Paired mesoderm homeobox protein 2A (PHOX2A), Homo sapiens [O14813]

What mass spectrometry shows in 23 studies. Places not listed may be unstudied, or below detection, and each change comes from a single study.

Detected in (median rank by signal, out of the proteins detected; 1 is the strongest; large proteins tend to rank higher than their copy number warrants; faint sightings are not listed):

• SK-N-BE(2) cells  no. 640 of 5600 (1 study)
• IMR-32 cells  no. 680 of 3200 (1 study)
• SK-N-BE(2) cells (Homo sapiens with Human alphaherpesvirus 3)  no. 1100 of 5600 (1 study)
• SH-SY5Y cells  no. 1200 of 7300 (12 studies, middle half 980 to 1400)
• MAST109 cells  no. 1400 of 8700 (1 study)
• neuroblastoma cells  no. 820 of 2700 (2 studies, 540 to 1100)
• SK-N-BE(2)-C cells  no. 1100 of 4700 (1 study)
• KCNR cells  no. 1500 of 8700 (1 study)
• Mast97 cells  no. 1700 of 8700 (1 study)
• BE(2)-C cells  no. 1600 of 5400 (2 studies)
• NB1 cells  no. 2800 of 8300 (2 studies, 2200 to 3400)
• SK-N-SH cells  no. 2000 of 3300 (1 study)
• CHME3 cells  no. 2200 of 3800 (1 study)
• SK-N-SH cells (Homo sapiens with Japanese encephalitis virus)  no. 2200 of 3200 (1 study)
• D283 Med cells  no. 6500 of 9600 (1 study)

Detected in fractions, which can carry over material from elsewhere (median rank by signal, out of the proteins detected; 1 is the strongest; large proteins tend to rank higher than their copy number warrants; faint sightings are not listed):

• NB-EBC1 cells, plasma membrane  no. 1300 of 5000 (1 study)

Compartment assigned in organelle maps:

• nucleus  NCI-H2009 cells

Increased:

• ALKAL2 (24 h) vs untreated [human NB1 neuroblastoma cells]: 1.4-fold (n=2)

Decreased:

• ALKAL2 with lorlatinib vs ALKAL2 alone, 24 h [human NB1 neuroblastoma cells]: 1.4-fold (n=2)
• differentiated vs undifferentiated, wild type [human SH-SY5Y neuroblastoma cells]: 1.6-fold (n=3)
• heterozygous USP7 knockout vs wild type, undifferentiated [human SH-SY5Y neuroblastoma cells]: 1.5-fold (n=3)
• FT671 vs DMSO, undifferentiated [human SH-SY5Y neuroblastoma cells]: 1.7-fold (n=3)
• VZV infection (48 h) vs uninfected [human SK-N-BE2 neuroblastoma cells]: 1.8-fold (n=12)